Gak Cyclin-G-associated kinase in Mus musculus (entries 1 to 153 of 306)

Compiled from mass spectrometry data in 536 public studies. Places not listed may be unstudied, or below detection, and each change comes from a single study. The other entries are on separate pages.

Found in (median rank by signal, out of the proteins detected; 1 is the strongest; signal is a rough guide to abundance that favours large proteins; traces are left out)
bone marrow-derived macrophages (Mus musculus with Mycobacterium avium) | no. 240 of 2100 (1 study)
MH22a cells | no. 660 of 6300 (1 study)
ML-1 cells | no. 740 of 7000 (1 study)
cortical astrocytes | no. 750 of 6500 (1 study)
N9 microglia | no. 750 of 6300 (1 study)
thalamus | no. 910 of 8800 (1 study)
activated CD4+ T cells | no. 720 of 4600 (2 studies, 610 to 830)
induced regulatory T cells | no. 780 of 3800 (1 study)
naive CD4+ T cells | no. 850 of 4200 (2 studies, 630 to 1100)
bone marrow inflammatory monocytes | no. 1100 of 6700 (1 study)
lung fibroblasts | no. 1200 of 7100 (1 study)
prefrontal cortex | no. 1100 of 5600 (4 studies, 900 to 1300)
colon epithelium (Mus musculus with Citrobacter rodentium) | no. 1200 of 6300 (1 study)
colon epithelial cells | no. 1000 of 4700 (5 studies, 890 to 2000)
lymph node T cells | no. 1300 of 7000 (1 study)
midbrain | no. 1100 of 5100 (1 study)
reticulocytes | no. 700 of 2000 (1 study)
colon (Mus musculus with Citrobacter rodentium) | no. 1100 of 4700 (1 study)
B cells | no. 1300 of 6800 (2 studies, 1100 to 1600)
MutuDC cells | no. 1300 of 6400 (1 study)
T cells | no. 1300 of 6100 (3 studies, 1300 to 2300)
preosteoclasts | no. 1300 of 5600 (1 study)
liver endothelial cells | no. 1100 of 4100 (1 study)
spermatogonia | no. 1300 of 5900 (2 studies, 1200 to 1500)
glomeruli | no. 1700 of 9700 (1 study)
cerebral cortex | no. 1300 of 5000 (13 studies, middle half 810 to 1700)
hypothalamus | no. 1400 of 6300 (5 studies, 900 to 2500)
lacrimal gland | no. 690 of 1500 (1 study)
spermatocytes | no. 1500 of 7000 (1 study)
lung neutrophils | no. 1200 of 4000 (2 studies, 1100 to 1200)
bone marrow neutrophils | no. 1200 of 4000 (3 studies, 1100 to 1900)
forebrain | no. 1600 of 7600 (1 study)
Hepa 1-6 cells | no. 1600 of 7800 (1 study)
dorsal root ganglion macrophages | no. 810 of 1900 (1 study)
pancreatic cancer cells | no. 1600 of 7100 (1 study)
B16-F10 cells | no. 1600 of 7400 (1 study)
cytotoxic T cells | no. 1600 of 6600 (5 studies, 1400 to 1700)
striatum | no. 1400 of 5700 (7 studies, 670 to 2200)
Th2 cells | no. 1600 of 7200 (2 studies, 1600 to 1700)
spleen B cells | no. 1500 of 5900 (2 studies, 1300 to 1700)
cerebellum | no. 1500 of 6000 (7 studies, 820 to 2600)
blood progenitor cells | no. 1800 of 8300 (1 study)
ileum | no. 1600 of 6100 (1 study)
intestinal epithelial cells | no. 1700 of 7300 (1 study)
mini-oocytes | no. 1600 of 6000 (1 study)
muscle stem cells | no. 1500 of 5900 (2 studies, 1300 to 1700)
corpus callosum | no. 1500 of 5100 (2 studies, 1400 to 1500)
activated B cells | no. 1800 of 7800 (2 studies, 1500 to 2100)
blood myeloid cells | no. 1600 of 6000 (1 study)
IMG microglial cells | no. 1800 of 7700 (2 studies, 1600 to 2000)
bone marrow | no. 1600 of 6200 (3 studies, 1500 to 2900)
immortalized macrophages | no. 1500 of 4900 (1 study)
small intestine epithelium | no. 1400 of 4200 (2 studies, 720 to 2000)
gastric epithelial cells | no. 1400 of 4400 (1 study)
hippocampal CA pyramidal cell layer | no. 1300 of 3800 (1 study)
proximal colon | no. 1600 of 5900 (1 study)
spleen T cells | no. 1200 of 3300 (1 study)
Th17 cells | no. 1500 of 4600 (2 studies, 860 to 2100)
LM3 cells | no. 1600 of 5800 (1 study)
brain | no. 1600 of 5200 (40 studies, middle half 1100 to 2000)
dentate gyrus | no. 1300 of 3800 (2 studies, 900 to 1800)
spinal cord macrophages | no. 2000 of 8400 (1 study)
subcutaneous adipose tissue | no. 2000 of 8700 (1 study)
cortical neurons (Mus musculus with West Nile virus) | no. 1500 of 4800 (1 study)
frontal cortex | no. 1600 of 5400 (2 studies)
visceral adipose tissue | no. 2100 of 8700 (1 study)
large intestine | no. 1900 of 7300 (1 study)
type II pneumocytes | no. 900 of 1600 (1 study)
distal colon | no. 1700 of 6000 (1 study)
hippocampus | no. 1500 of 4400 (38 studies, middle half 950 to 1800)
calvarial osteoblasts | no. 1600 of 4800 (1 study)
thymus | no. 2000 of 7800 (3 studies, 1400 to 2800)
lineage-negative bone marrow cells | no. 1400 of 4000 (1 study)
late 2-cell embryo | no. 1700 of 5200 (2 studies, 1500 to 1800)
MII oocytes | no. 1700 of 5200 (2 studies, 1600 to 1700)
late 1-cell embryo | no. 1700 of 5200 (2 studies, 1600 to 1700)
medial prefrontal cortex | no. 1100 of 2400 (1 study)
AML cells | no. 1700 of 5600 (1 study)
blastocyst | no. 1500 of 4400 (3 studies, 1000 to 2000)
AML12 cells | no. 1800 of 5800 (2 studies, 1600 to 2000)
MEF cells | no. 1700 of 5100 (1 study)
bone marrow-derived macrophages | no. 1700 of 5100 (11 studies, middle half 970 to 1900)
CD8+ T cells | no. 1900 of 6700 (12 studies, middle half 1800 to 2500)
full-grown oocytes | no. 1500 of 3800 (2 studies, 1200 to 1700)
skeletal muscle | no. 2100 of 7500 (2 studies, 350 to 3800)
neural retina | no. 1900 of 6200 (2 studies, 1800 to 2000)
kidney | no. 1800 of 5700 (19 studies, middle half 1600 to 2500)
CD4+ T cells | no. 2000 of 7100 (7 studies, 860 to 2900)
neocortex | no. 1800 of 5100 (1 study)
submandibular gland | no. 1500 of 3900 (1 study)
peritoneal exudate cells | no. 1700 of 4700 (1 study)
alveolar macrophages | no. 1600 of 4000 (1 study)
embryo head | no. 2100 of 7400 (1 study)
bEnd.3 cells | no. 1800 of 5300 (2 studies, 1500 to 2100)
dorsal root ganglion | no. 2200 of 7900 (3 studies, 1500 to 3500)
liver sinusoidal endothelial cells | no. 2000 of 6500 (1 study)
CLU177 cells | no. 1600 of 4100 (1 study)
pancreatic islets | no. 2100 of 7200 (4 studies, 2000 to 2400)
spleen | no. 2000 of 6600 (11 studies, middle half 1800 to 2300)
embryo | no. 1800 of 5400 (2 studies, 1500 to 2200)
macrophages | no. 1800 of 5500 (2 studies, 1600 to 2100)
sublingual gland | no. 1600 of 3900 (1 study)
spinal cord neural stem cells | no. 1800 of 5400 (1 study)
bone marrow monocytes | no. 1600 of 4100 (1 study)
NSC-34 cells | no. 2000 of 6300 (1 study)
natural killer cells | no. 1700 of 4600 (1 study)
γδT17 cells | no. 2000 of 6100 (1 study)
peritoneal macrophages | no. 2100 of 6800 (1 study)
naive CD8+ T cells | no. 1800 of 4700 (2 studies, 1600 to 1900)
intestinal crypts | no. 1600 of 3800 (2 studies, 1300 to 1900)
fetal liver HSPCs | no. 1600 of 3800 (1 study)
cultured microglia | no. 2200 of 7000 (1 study)
jejunum | no. 1900 of 5400 (3 studies, 1800 to 3000)
cultured hippocampal neurons | no. 1700 of 4400 (1 study)
cortico-hippocampal neurons | no. 1600 of 3800 (1 study)
Paneth cells (Mus musculus with Salmonella enterica) | no. 1800 of 4600 (1 study)
B16 cells | no. 2000 of 5600 (1 study)
embryonic fibroblasts | no. 2100 of 6400 (21 studies, middle half 1700 to 2700)
Paneth cells | no. 1800 of 4600 (1 study)
intestine | no. 2300 of 7600 (3 studies, 2300 to 2500)
brainstem | no. 1900 of 5000 (2 studies, 1100 to 2700)
small intestine | no. 2100 of 6000 (2 studies, 1700 to 2500)
retina | no. 2000 of 5400 (6 studies, 1100 to 3000)
podocytes | no. 2000 of 5500 (2 studies, 1500 to 2400)
immortalized bone marrow-derived macrophages | no. 1800 of 4400 (5 studies, 1700 to 2800)
gonadal adipose tissue | no. 2200 of 6400 (1 study)
dentate gyrus granule cell layer | no. 1700 of 3700 (1 study)
tenocytes | no. 2200 of 6200 (1 study)
E0771 cells | no. 2200 of 6000 (1 study)
osteoclasts | no. 1600 of 3400 (1 study)
microglia | no. 2200 of 6100 (8 studies, middle half 1800 to 2600)
fibroblasts | no. 2200 of 6400 (2 studies, 1600 to 2800)
lung tumor | no. 2100 of 5500 (1 study)
activated splenocytes | no. 2000 of 5000 (1 study)
iKras PDAC cells | no. 2000 of 5100 (1 study)
LLC cells | no. 2100 of 5500 (1 study)
kidney glomerulus | no. 2600 of 8800 (1 study)
C2C12 cells | no. 2200 of 6100 (2 studies, 1800 to 2600)
forearm bone | no. 2300 of 6400 (1 study)
pericytes | no. 2000 of 5000 (1 study)
primary neurons | no. 2700 of 9200 (1 study)
head | no. 2200 of 5800 (1 study)
hepatocytes | no. 2300 of 6600 (3 studies, 1500 to 4400)
Pfa1 embryonic fibroblasts | no. 1200 of 1900 (1 study)
cortical neurons | no. 2100 of 5500 (7 studies, 700 to 3600)
mast cells | no. 2300 of 6600 (1 study)
neuroblastoma tumor | no. 2600 of 8200 (2 studies, 2100 to 3100)
skin fibroblasts | no. 2100 of 5400 (1 study)
primary myoblasts | no. 2200 of 6000 (1 study)
splenic red pulp macrophages | no. 2300 of 6400 (1 study)
leukemia stem cells | no. 2300 of 6100 (2 studies, 1700 to 2800)
intestinal organoids | no. 2100 of 5300 (2 studies, 1600 to 2600)
lens | no. 1600 of 3100 (2 studies, 1400 to 1800)